== Proximity labeling around lysosomal TMEM192 versus a cytosolic control in refed human Flp-In T-REx 293 cells [1-164 of 328] ==

Human Flp-In T-REx 293 cells expressed TurboID fused either to the lysosomal membrane protein TMEM192 or to a nuclear export sequence as a cytosolic reference. Cells were starved in EBSS for 30 minutes and then returned to full medium with serum for 10 minutes, which reactivates mTORC1 at the lysosome. The cells were then labelled with biotin. Streptavidin-captured proteins from the two baits were compared.

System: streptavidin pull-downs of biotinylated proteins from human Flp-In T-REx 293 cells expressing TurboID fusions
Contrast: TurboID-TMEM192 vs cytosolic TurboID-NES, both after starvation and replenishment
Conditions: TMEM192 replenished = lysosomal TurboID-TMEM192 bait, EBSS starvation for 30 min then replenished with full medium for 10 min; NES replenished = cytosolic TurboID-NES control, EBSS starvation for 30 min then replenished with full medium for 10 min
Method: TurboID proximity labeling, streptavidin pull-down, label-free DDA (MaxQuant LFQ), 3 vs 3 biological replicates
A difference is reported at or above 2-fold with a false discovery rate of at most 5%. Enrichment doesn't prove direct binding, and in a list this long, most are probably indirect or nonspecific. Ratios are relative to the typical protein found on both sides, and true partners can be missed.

Of 1785 proteins compared, 328 were enriched.

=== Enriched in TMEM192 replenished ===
ECE1 (Endothelin-converting enzyme 1) [P42892]: 560×, 3/3 agree; IGF2R (Cation-independent mannose-6-phosphate receptor) [P11717]: 400×, 3/3 agree; SNX3 (Sorting nexin-3) [O60493]: 280×, 3/3 agree; OSBPL11 (Oxysterol-binding protein-related protein 11) [Q9BXB4]: 240×, 3/3 agree; NPC1 (NPC intracellular cholesterol transporter 1) [O15118]: 200×, 3/3 agree; PCDH7 (Protocadherin-7) [O60245]: 180×, 3/3 agree; SMCR8 (Guanine nucleotide exchange protein SMCR8) [Q8TEV9]: 160×, 3/3 agree; OSBPL9 (Oxysterol-binding protein-related protein 9) [Q96SU4]: 120×, 3/3 agree; ZFYVE9 (Zinc finger FYVE domain-containing protein 9) [O95405]: 120×, 3/3 agree; MIOS (GATOR2 complex protein MIOS) [Q9NXC5]: 110×, 3/3 agree; EFNB1 (Ephrin-B1) [P98172]: 89×, 3/3 agree; GOPC (Golgi-associated PDZ and coiled-coil motif-containing protein) [Q9HD26]: 83×, 3/3 agree; RRAGC (Ras-related GTP-binding protein C) [Q9HB90]: 72×, 3/3 agree; WDR91 (WD repeat-containing protein 91) [A4D1P6]: 66×, 3/3 agree; KIF1A (Kinesin-like protein KIF1A) [Q12756]: 65×, 3/3 agree; VPS13C (Intermembrane lipid transfer protein VPS13C) [Q709C8]: 61×, 3/3 agree; FYCO1 (FYVE and coiled-coil domain-containing protein 1) [Q9BQS8]: 59×, 3/3 agree; WASHC5 (WASH complex subunit 5) [Q12768]: 59×, 3/3 agree; VPS16 (Vacuolar protein sorting-associated protein 16 homolog) [Q9H269]: 58×, 3/3 agree; GGA1 (ADP-ribosylation factor-binding protein GGA1) [Q9UJY5]: 55×, 3/3 agree; ARFGEF3 (Brefeldin A-inhibited guanine nucleotide-exchange protein 3) [Q5TH69]: 55×, 3/3 agree; WDR81 (WD repeat-containing protein 81) [Q562E7]: 53×, 3/3 agree; WDR41 (WD repeat-containing protein 41) [Q9HAD4]: 53×, 3/3 agree; VPS18 (Vacuolar protein sorting-associated protein 18 homolog) [Q9P253]: 52×, 3/3 agree; LAMTOR3: 47×, 3/3 agree; WASH3P/WASH2P/WASHC1 (Putative WAS protein family homolog 3) [C4AMC7]: 41×, 3/3 agree; WDR20 (WD repeat-containing protein 20) [Q8TBZ3]: 41×, 3/3 agree; HGS (Hepatocyte growth factor-regulated tyrosine kinase substrate) [O14964]: 40×, 3/3 agree; CDCA3 (Cell division cycle-associated protein 3) [Q99618]: 40×, 3/3 agree; ITGB1 (Integrin beta-1) [P05556]: 36×, 3/3 agree.
SNAP47 (Synaptosomal-associated protein 47) [Q5SQN1]: 35×, 3/3 agree; EPB41L4B (Band 4.1-like protein 4B) [Q9H329]: 35×, 3/3 agree; SPG11 (Spatacsin) [Q96JI7]: 35×, 3/3 agree; LAMTOR5 (Ragulator complex protein LAMTOR5) [O43504]: 33×, 3/3 agree; VPS8 (Vacuolar protein sorting-associated protein 8 homolog) [Q8N3P4]: 33×, 3/3 agree; SLC38A2 (Sodium-coupled neutral amino acid symporter 2) [Q96QD8]: 29×, 3/3 agree; OCLN (Occludin) [Q16625]: 28×, 3/3 agree; NISCH (Nischarin) [Q9Y2I1]: 28×, 3/3 agree; LAMTOR3 (Ragulator complex protein LAMTOR3) [Q9UHA4]: 26×, 3/3 agree; SH3BP4 (SH3 domain-binding protein 4) [Q9P0V3]: 26×, 3/3 agree; NEO1 (Neogenin) [Q92859]: 25×, 3/3 agree; EPHA2 (Ephrin type-A receptor 2) [P29317]: 25×, 3/3 agree; LRIG3 (Leucine-rich repeats and immunoglobulin-like domains protein 3) [Q6UXM1]: 25×, 3/3 agree; LAMTOR1 (Ragulator complex protein LAMTOR1) [Q6IAA8]: 25×, 3/3 agree; VAMP3 (Vesicle-associated membrane protein 3) [Q15836]: 23×, 3/3 agree; SLC4A7 (Sodium bicarbonate cotransporter 3) [Q9Y6M7]: 22×, 3/3 agree; WDR7 (WD repeat-containing protein 7) [Q9Y4E6]: 20×, 3/3 agree; WDR24 (GATOR2 complex protein WDR24) [Q96S15]: 19×, 3/3 agree; BAIAP2 (BAR/IMD domain-containing adapter protein 2) [Q9UQB8]: 18×, 3/3 agree; WASHC2C (WASH complex subunit 2C) [Q9Y4E1]: 18×, 3/3 agree; LEMD3 (Inner nuclear membrane protein Man1) [Q9Y2U8]: 18×, 3/3 agree; TDP2 (Tyrosyl-DNA phosphodiesterase 2) [O95551]: 17×, 3/3 agree; DMXL2 (DmX-like protein 2) [Q8TDJ6]: 15×, 3/3 agree; STX8 (Syntaxin-8) [Q9UNK0]: 15×, 3/3 agree; STAM (Signal transducing adapter molecule 1) [Q92783]: 15×, 3/3 agree; STX5 (Syntaxin-5) [Q13190]: 15×, 3/3 agree; NOTCH2 (Neurogenic locus notch homolog protein 2) [Q04721]: 14×, 3/3 agree; KIF16B (Kinesin-like protein KIF16B) [Q96L93]: 13×, 3/3 agree; AP3S1 (AP-3 complex subunit sigma-1) [Q92572]: 13×, 3/3 agree; FAM171A1 (Protein FAM171A1) [Q5VUB5]: 13×, 3/3 agree.
HLA-A (HLA class I histocompatibility antigen, A alpha chain) [P04439]: 12×, 3/3 agree; GGA3 (ADP-ribosylation factor-binding protein GGA3) [Q9NZ52]: 12×, 3/3 agree; MARVELD2 (MARVEL domain-containing protein 2) [Q8N4S9]: 11×, 3/3 agree; TBC1D23 (TBC1 domain family member 23) [Q9NUY8]: 11×, 3/3 agree; SEC23A (Protein transport protein Sec23A) [Q15436]: 11×, 3/3 agree; PROSER1 (Proline and serine-rich protein 1) [Q86XN7]: 11×, 3/3 agree; WDR59 (GATOR2 complex protein WDR59) [Q6PJI9]: 11×, 3/3 agree; SEH1L (Nucleoporin SEH1) [Q96EE3]: 11×, 3/3 agree; RNF121 (E3 ubiquitin ligase RNF121) [Q9H920]: 11×, 3/3 agree; SLC12A2 (Solute carrier family 12 member 2) [P55011]: 11×, 3/3 agree; BICD1 (Protein bicaudal D homolog 1) [Q96G01]: 10×, 3/3 agree; VAC14 (Protein VAC14 homolog) [Q08AM6]: 10×, 3/3 agree; SEC22B (Vesicle-trafficking protein SEC22b) [O75396]: 9.9×, 3/3 agree; WASHC4 (WASH complex subunit 4) [Q2M389]: 9.3×, 3/3 agree; ATP6V0A2 (V-type proton ATPase 116 kDa subunit a 2) [Q9Y487]: 8.5×, 3/3 agree; SCAMP1 (Secretory carrier-associated membrane protein 1) [O15126]: 8.4×, 3/3 agree; SDCBP (Syntenin-1) [O00560]: 8.4×, 3/3 agree; ZC3HAV1 (Zinc finger CCCH-type antiviral protein 1) [Q7Z2W4]: 7.7×, 3/3 agree; MARCKSL1 (MARCKS-related protein) [P49006]: 7.5×, 3/3 agree; TSC1 (Hamartin) [Q92574]: 7.5×, 3/3 agree; APPL1 (DCC-interacting protein 13-alpha) [Q9UKG1]: 7×, 3/3 agree; ZFYVE16 (Zinc finger FYVE domain-containing protein 16) [Q7Z3T8]: 7×, 3/3 agree.

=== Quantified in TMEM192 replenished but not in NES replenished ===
TMEM192 (Transmembrane protein 192) [Q8IY95]: 3/3 replicates; LAMTOR2 (Ragulator complex protein LAMTOR2) [Q9Y2Q5]: 3/3 replicates; STARD3 (StAR-related lipid transfer protein 3) [Q14849]: 3/3 replicates; CLCN7 (H(+)/Cl(-) exchange transporter 7) [P51798]: 3/3 replicates; GORASP2 (Golgi reassembly-stacking protein 2) [Q9H8Y8]: 3/3 replicates; VPS41 (Vacuolar protein sorting-associated protein 41 homolog) [P49754]: 3/3 replicates; PLEKHM3 (Pleckstrin homology domain-containing family M member 3) [Q6ZWE6]: 3/3 replicates; STX7 (Syntaxin-7) [O15400]: 3/3 replicates; FURIN (Furin) [P09958]: 3/3 replicates; BLZF1 (Golgin-45) [Q9H2G9]: 3/3 replicates; DEF8 (Differentially expressed in FDCP 8 homolog) [Q6ZN54]: 3/3 replicates; PLEKHM2 (Pleckstrin homology domain-containing family M member 2) [Q8IWE5]: 3/3 replicates; KIAA0319L (Dyslexia-associated protein KIAA0319-like protein) [Q8IZA0]: 3/3 replicates; PI4K2A (Phosphatidylinositol 4-kinase type 2-alpha) [Q9BTU6]: 3/3 replicates; JAM3 (Junctional adhesion molecule C) [Q9BX67]: 3/3 replicates; TMEM106B (Transmembrane protein 106B) [Q9NUM4]: 3/3 replicates; DEPDC5 (GATOR1 complex protein DEPDC5) [O75140]: 3/3 replicates; VPS33A (Vacuolar protein sorting-associated protein 33A) [Q96AX1]: 3/3 replicates; VTI1B (Vesicle transport through interaction with t-SNAREs homolog 1B) [Q9UEU0]: 3/3 replicates; SNAPIN (SNARE-associated protein Snapin) [O95295]: 3/3 replicates; LAMTOR4 (Ragulator complex protein LAMTOR4) [Q0VGL1]: 3/3 replicates; STX12 (Syntaxin-12) [Q86Y82]: 3/3 replicates; SNX11 (Sorting nexin-11) [Q9Y5W9]: 3/3 replicates; CPD (Carboxypeptidase D) [O75976]: 3/3 replicates; BORCS7 (BLOC-1-related complex subunit 7) [Q96B45]: 3/3 replicates; ATP7B (Copper-transporting ATPase 2) [P35670]: 3/3 replicates; KIRREL1 (Kin of IRRE-like protein 1) [Q96J84]: 3/3 replicates; ADAM22 (Disintegrin and metalloproteinase domain-containing protein 22) [Q9P0K1]: 3/3 replicates.
RUFY3 (Protein RUFY3) [Q7L099]: 3/3 replicates; EFNB2 (Ephrin-B2) [P52799]: 3/3 replicates; PIP4P1 (Type 1 phosphatidylinositol 4,5-bisphosphate 4-phosphatase) [Q86T03]: 3/3 replicates; BET1L (BET1-like protein) [Q9NYM9]: 3/3 replicates; MCAM (Cell surface glycoprotein MUC18) [P43121]: 3/3 replicates; LYST (Lysosomal-trafficking regulator) [Q99698]: 3/3 replicates; ITGA6 (Integrin alpha-6) [P23229]: 3/3 replicates; SLC38A9 (Neutral amino acid transporter 9) [Q8NBW4]: 3/3 replicates; BORCS5 (BLOC-1-related complex subunit 5) [Q969J3]: 3/3 replicates; CEMIP2 (Cell surface hyaluronidase CEMIP2) [Q9UHN6]: 3/3 replicates; PTTG1IP (Pituitary tumor-transforming gene 1 protein-interacting protein) [P53801]: 3/3 replicates; STXBP5 (Syntaxin-binding protein 5) [Q5T5C0]: 3/3 replicates; TMED8 (Protein TMED8) [Q6PL24]: 3/3 replicates; VAMP7 (Vesicle-associated membrane protein 7) [P51809]: 3/3 replicates; SLC39A10 (Zinc transporter ZIP10) [Q9ULF5]: 3/3 replicates; MON1B (Vacuolar fusion protein MON1 homolog B) [Q7L1V2]: 3/3 replicates; UNC5B (Netrin receptor UNC5B) [Q8IZJ1]: 3/3 replicates; ZDHHC5 (Palmitoyltransferase ZDHHC5) [Q9C0B5]: 3/3 replicates; YKT6 (Synaptobrevin homolog YKT6) [O15498]: 3/3 replicates; PLEKHM1 (Pleckstrin homology domain-containing family M member 1) [Q9Y4G2]: 3/3 replicates; NECTIN2 (Nectin-2) [Q92692]: 3/3 replicates; FLCN (Folliculin) [Q8NFG4]: 3/3 replicates; RUFY2 (RUN and FYVE domain-containing protein 2) [Q8WXA3]: 3/3 replicates; SLC30A5 (Proton-coupled zinc antiporter SLC30A5) [Q8TAD4]: 3/3 replicates; EPS8 (Epidermal growth factor receptor kinase substrate 8) [Q12929]: 3/3 replicates; TMEM9/TMEM9B (Proton-transporting V-type ATPase complex assembly regulator TMEM9) [Q9P0T7]: 3/3 replicates; GOSR1 (Golgi SNAP receptor complex member 1) [O95249]: 3/3 replicates; IGSF3 (Immunoglobulin superfamily member 3) [O75054]: 3/3 replicates.
ZDHHC20 (Palmitoyltransferase ZDHHC20) [Q5W0Z9]: 3/3 replicates; WASHC3 (WASH complex subunit 3) [Q9Y3C0]: 3/3 replicates; BLOC1S2 (Biogenesis of lysosome-related organelles complex 1 subunit 2) [Q6QNY1]: 3/3 replicates; LNPEP (Leucyl-cystinyl aminopeptidase) [Q9UIQ6]: 3/3 replicates; BAMBI (BMP and activin membrane-bound inhibitor homolog) [Q13145]: 3/3 replicates; OSBPL10 (Oxysterol-binding protein-related protein 10) [Q9BXB5]: 3/3 replicates; ROR2 (Tyrosine-protein kinase transmembrane receptor ROR2) [Q01974]: 3/3 replicates; VAMP4 (Vesicle-associated membrane protein 4) [O75379]: 3/3 replicates; RUBCN (Run domain Beclin-1-interacting and cysteine-rich domain-containing protein) [Q92622]: 3/3 replicates; PCDH9 (Protocadherin-9) [Q9HC56]: 3/3 replicates; NPRL3 (GATOR1 complex protein NPRL3) [Q12980]: 3/3 replicates; SPINT2 (Kunitz-type protease inhibitor 2) [O43291]: 3/3 replicates; FNIP2 (Folliculin-interacting protein 2) [Q9P278]: 3/3 replicates; CDON (Cell adhesion molecule-related/down-regulated by oncogenes) [Q4KMG0]: 3/3 replicates; SLC39A6 (Zinc transporter ZIP6) [Q13433]: 3/3 replicates; SHB (SH2 domain-containing adapter protein B) [Q15464]: 3/3 replicates; EXOSC8 (Exosome complex component RRP43) [Q96B26]: 3/3 replicates; LYSMD4 (LysM and putative peptidoglycan-binding domain-containing protein 4) [Q5XG99]: 3/3 replicates; MPZL1 (Myelin protein zero-like protein 1) [O95297]: 3/3 replicates; LRP2 (Low-density lipoprotein receptor-related protein 2) [P98164]: 3/3 replicates; SDK2 (Protein sidekick-2) [Q58EX2]: 3/3 replicates; ROBO2 (Roundabout homolog 2) [Q9HCK4]: 3/3 replicates; CLN6 (Ceroid-lipofuscinosis neuronal protein 6) [Q9NWW5]: 3/3 replicates; CNKSR3/CNK3/IPCEF1 (Connector enhancer of kinase suppressor of ras 3) [Q6P9H4]: 3/3 replicates; SLC30A6 (Zinc transporter 6) [Q6NXT4]: 3/3 replicates; RAB11A/RAB11B (Ras-related protein Rab-11A) [P62491]: 3/3 replicates.

TMEM192 and the Ragulator subunit LAMTOR2 were found only with the lysosomal bait, and the Ragulator subunit LAMTOR3 and the Rag GTPase RRAGC were strongly enriched. Also enriched are the HOPS tethering subunits VPS16, VPS18 and VPS41, and the late endosomal SNAREs STX7 and VAMP7. The cholesterol transporters NPC1 and STARD3 and the lysosome-positioning adaptor PLEKHM2 complete a clear late endosome and lysosome signature.